## Akkermansia muciniphila Amuc_1965 Aspartokinase [B2UNR2]

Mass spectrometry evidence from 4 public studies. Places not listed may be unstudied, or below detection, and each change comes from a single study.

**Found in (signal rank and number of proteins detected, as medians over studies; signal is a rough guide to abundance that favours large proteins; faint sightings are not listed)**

- cultured cells: #260 of 1100 (2 studies, 260 to 270)
- feces (Mus musculus with Bacteroides caecimuris with Akkermansia muciniphila): #1800 of 3900 (1 study)

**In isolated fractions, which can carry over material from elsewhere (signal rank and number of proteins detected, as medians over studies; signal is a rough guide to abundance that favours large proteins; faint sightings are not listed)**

- cultured cells, extracellular vesicles: #140 of 1200 (1 study)
- cultured cells, EV-free supernatant: #310 of 1000 (1 study)

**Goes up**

- feces of gnotobiotic mice colonized with Bacteroides caecimuris | added Akkermansia muciniphila vs Bacteroides caecimuris alone, in Hsp60-deleted mice | quantified only in Hsp60 deletion, +Akkermansia (n=6)